## PHF13, PHD finger protein 13, Homo sapiens

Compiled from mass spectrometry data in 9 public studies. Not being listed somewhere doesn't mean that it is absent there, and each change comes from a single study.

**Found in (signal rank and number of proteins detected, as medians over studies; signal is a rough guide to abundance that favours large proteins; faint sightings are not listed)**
Jurkat cells: #4300 of 7500 (1 study)
Merkel cell carcinoma xenograft tumor (Homo sapiens with Mus musculus): #6500 of 11000 (1 study)

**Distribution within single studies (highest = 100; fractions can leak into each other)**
COG-LL-394h cells 100, REH cells 89, 380 cells 77, NALM-16 cells 71, down to MN-60 cells 24

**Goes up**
human HEK293T cells | MG132 vs DMSO in complete medium | 2x (n=4)
human HEK293T cells | MG132 vs DMSO in cysteine-free medium | 3.7x (n=4)
human HEK293T cells | MLN4924 vs DMSO in cysteine-free medium | 2.2x (n=4)
human HT-1080 fibrosarcoma cells | elesclomol with CuCl2 vs vehicle (DMSO) | 1.7x (n=3)

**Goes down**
induced hepatocytes differentiated from human iPSCs in culture vs human induced pluripotent stem cells | induced hepatocytes vs iPSCs, both control | quantified only in iPSC control (n=5)
H9 human embryonic stem cells differentiating into induced neurons by NGN2 induction | day 1 vs day 0 of neuronal differentiation | 8.9x (n=2)
H9 human embryonic stem cells differentiating into induced neurons by NGN2 induction | day 2 vs day 0 of neuronal differentiation | 29x (n=2)
H9 human embryonic stem cells differentiating into induced neurons by NGN2 induction | day 6 vs day 0 of neuronal differentiation | 31x (n=2)
H9 human embryonic stem cells differentiating into induced neurons by NGN2 induction | day 8 vs day 0 of neuronal differentiation | 2.4x (n=2)

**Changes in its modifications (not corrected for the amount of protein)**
S127 phosphorylation (Q86YI8): human NCI-H358 lung cancer cells | MRTX1257 (24 h) vs DMSO | 2.7x lower (n=4)
S127 phosphorylation (Q86YI8): human pluripotent stem cells differentiating into cerebral organoids | 8 days vs 0 min of differentiation | 1.6x lower (n=4)